Title: arcA – Arginine deiminase in Pseudomonas aeruginosa [P13981]

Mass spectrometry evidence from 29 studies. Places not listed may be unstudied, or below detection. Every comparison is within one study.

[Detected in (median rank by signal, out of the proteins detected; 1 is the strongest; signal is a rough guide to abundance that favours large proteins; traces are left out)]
* cultured cells (Pseudomonas aeruginosa with Achromobacter xylosoxidans); rank 15 of 840 (1 study)
* pellicle biofilm; rank 37 of 1800 (1 study)
* cultured cells; rank 42 of 2300 (20 studies, middle half 19 to 76)
* cultured cells (Pseudomonas aeruginosa with Pseudomonas phage WCHPA-P1); rank 72 of 3400 (1 study)
* intracellular in epithelial cells (Pseudomonas aeruginosa with Homo sapiens); rank 120 of 4200 (1 study)
* cultured cells (Pseudomonas aeruginosa with Pseudomonas phage phiKZ); rank 190 of 3000 (2 studies, 140 to 240)

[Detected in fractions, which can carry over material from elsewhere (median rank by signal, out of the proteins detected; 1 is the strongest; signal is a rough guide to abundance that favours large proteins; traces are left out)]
* cultured cells, cell surface; rank 19 of 930 (1 study)
* cultured cells, culture medium; rank 26 of 470 (2 studies, 24 to 29)
* cultured cells, membranes; rank 85 of 3600 (1 study)
* cultured cells, culture medium (Pseudomonas aeruginosa with Achromobacter xylosoxidans); rank 26 of 300 (1 study)
* cultured cells, extracellular vesicles; rank 92 of 1500 (2 studies, 72 to 110)
* cultured cells, soluble fraction; rank 180 of 2200 (1 study)

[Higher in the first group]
* Pseudomonas aeruginosa PA14 cultures | SsoPox W263I lactonase vs inactive SsoPox 5A8 | 1.7-fold (n=4)
* Pseudomonas aeruginosa PA14 cultures | GcL lactonase vs inactive SsoPox 5A8 | 1.8-fold (n=4)
* Pseudomonas aeruginosa PA14 cultures | SsoPox W263I plus GcL lactonases vs inactive SsoPox 5A8 | 1.9-fold (n=4)
* Pseudomonas aeruginosa clinical isolate LESB58 grown in cation-adjusted Mueller-Hinton broth | hydrogen peroxide (2 h) vs untreated 2 h control | 2-fold (n=4)
* Pseudomonas aeruginosa clinical isolate LESlike1 grown in cation-adjusted Mueller-Hinton broth | hydrogen peroxide (2 h) vs untreated 2 h control | 1.7-fold (n=4)
* Pseudomonas aeruginosa cultured in LB medium to early stationary phase | oxaborole-resistant mutant 10 vs wild type | 1.7-fold (n=4)
* Pseudomonas aeruginosa cultured in LB medium to early stationary phase | oxaborole-resistant mutant 11 vs wild type | 1.7-fold (n=4)

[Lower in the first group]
* Pseudomonas aeruginosa clinical isolate LESB58 grown in cation-adjusted Mueller-Hinton broth | carbenicillin (4 h) vs untreated 4 h control | 2.3-fold (n=4)
* Pseudomonas aeruginosa clinical isolate LESB58 grown in cation-adjusted Mueller-Hinton broth | piperacillin (4 h) vs untreated 4 h control | 1.9-fold (n=4)
* Pseudomonas aeruginosa UCBPP-PA14 cells in MOPS minimal medium | nutrient-replete growth vs 48 h nitrogen starvation | 10-fold (n=4)